**RING-type E3 ubiquitin transferase (PF3D7_0826500) in Plasmodium falciparum [C0H4Y0]**

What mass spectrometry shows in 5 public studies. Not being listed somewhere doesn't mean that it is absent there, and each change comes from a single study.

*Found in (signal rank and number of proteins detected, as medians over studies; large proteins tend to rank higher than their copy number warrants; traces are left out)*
- cultured cells (Plasmodium falciparum with Homo sapiens): no. 750 of 2600 (1 study)
- stage V gametocytes: no. 820 of 2300 (1 study)
- cultured cells: no. 1100 of 3800 (2 studies, 810 to 1400)
- asexual blood stage (Plasmodium falciparum with Homo sapiens): no. 2200 of 5900 (1 study)
- gametocytes: no. 2100 of 4300 (1 study)